Kif5a (Kinesin heavy chain isoform 5A), Rattus norvegicus

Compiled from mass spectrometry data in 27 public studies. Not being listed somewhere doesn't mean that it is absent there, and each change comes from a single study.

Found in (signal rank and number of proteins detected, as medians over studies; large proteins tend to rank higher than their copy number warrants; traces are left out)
trigeminal ganglion  no. 420 of 4800 (1 study)
kidney  no. 430 of 2900 (3 studies, 340 to 820)
spinal cord  no. 780 of 6200 (3 studies, 740 to 1700)
lung  no. 670 of 2700 (1 study)
spleen  no. 800 of 2600 (1 study)
nucleus accumbens  no. 1300 of 5900 (2 studies, 700 to 1900)
cerebral cortex  no. 1100 of 3900 (1 study)
testis  no. 1300 of 2900 (2 studies, 1000 to 1500)
lateral septum  no. 1500 of 3800 (1 study)
cerebellar white matter  no. 1800 of 4900 (1 study)
brain  no. 1600 of 3300 (7 studies, 180 to 2300)
cortical neurons  no. 1900 of 4700 (1 study)
cerebellum molecular layer  no. 2500 of 5100 (1 study)
hippocampus  no. 3000 of 6800 (4 studies, 2400 to 4700)
medial prefrontal cortex  no. 2400 of 4500 (1 study)
neurointermediate lobe of pituitary  no. 3200 of 7400 (2 studies, 3100 to 3400)
cultured neuronal cells  no. 3200 of 6300 (1 study)
medial amygdala  no. 2900 of 4500 (1 study)

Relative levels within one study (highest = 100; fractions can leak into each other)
brain 100, lung 92, kidney 87, spleen 65, down to testis 23

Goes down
bronchopulmonary dysplasia model with vehicle vs sham [lungs of neonatal rats]: quantified only in Sham (n=6)
ATG5 knockout vs wild type [rat PC12 cells (total cell lysate)]: 2.2× (n=3)

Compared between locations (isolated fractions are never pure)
synaptic vesicle fraction vs synaptosome fraction [Rattus norvegicus brain]: 6.2× lower (n=3)
liver vs brain [Rattus norvegicus]: 3.9× lower (n=8, technical repeats)